Title: Caenorhabditis elegans msi-1 – RNA-binding protein Musashi homolog 1

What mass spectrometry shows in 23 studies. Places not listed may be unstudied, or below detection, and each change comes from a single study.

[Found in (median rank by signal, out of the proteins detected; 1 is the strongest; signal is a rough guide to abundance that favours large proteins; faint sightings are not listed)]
dauer larva | #1100 of 3100 (1 study)
young adult | #1600 of 5200 (2 studies, 1300 to 1900)
intestine | #1200 of 2100 (1 study)
whole organism | #1800 of 4100 (6 studies, 1300 to 2500)
L4 larva | #2400 of 6000 (1 study)
gravid adult | #1800 of 3400 (1 study)
whole body | #2400 of 5200 (6 studies, 1900 to 2700)
whole animal | #2500 of 5000 (3 studies, 1800 to 2800)
larva | #2000 of 3300 (1 study)

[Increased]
UV-B (60 mJ/cm2, 6 h) vs mock treatment, in whole L1 larvae of Caenorhabditis elegans (wild type N2): 1.6x (n=5)

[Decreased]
L3 larvae (exiting dauer) vs dauer larvae, in whole daf-2(e1370) mutant Caenorhabditis elegans larvae: 5.3x (n=3)
added Sip1 vs no added chaperone, in insoluble fraction of lysate from non-synchronized hsp-17 deletion Caenorhabditis elegans heated at 37 °C: 2.7x (n=4)

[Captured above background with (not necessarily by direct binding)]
UV-crosslinked vs non-crosslinked oligo(dT) capture, wild type, in oligo(dT) pull-downs from young adult wild-type Caenorhabditis elegans worms: 21x (n=2)
UV-crosslinked vs non-crosslinked oligo(dT) capture, vhl-1(ok161) mutant, in oligo(dT) pull-downs from young adult vhl-1(ok161) mutant Caenorhabditis elegans worms: 7.4x (n=2)
UNC-45-miniTurbo proximity labelling vs UNC-45-FLAG negative control, in streptavidin pull-downs from young adult Caenorhabditis elegans with transgenes expressed in body wall muscle: quantified only in UNC-45 miniTurbo (n=5)

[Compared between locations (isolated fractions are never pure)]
gonad vs intestine, tissue pooled from five worms, in Caenorhabditis elegans: 35x lower (n=4)
gonad vs intestine, in Caenorhabditis elegans: quantified only in intestine (n=3)